OsI_05789 (X8 domain-containing protein) in Oryza sativa

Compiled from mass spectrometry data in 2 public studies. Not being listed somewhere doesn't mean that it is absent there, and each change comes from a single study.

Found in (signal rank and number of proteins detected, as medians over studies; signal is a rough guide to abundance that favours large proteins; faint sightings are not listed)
- leaf  rank 4200 of 10000 (1 study)

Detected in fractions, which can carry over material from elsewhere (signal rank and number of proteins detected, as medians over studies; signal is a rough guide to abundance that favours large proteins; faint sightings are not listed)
- leaf sheath, plasma membrane  rank 250 of 1900 (1 study)
- etiolated seedling, plasma membrane  rank 290 of 1500 (1 study)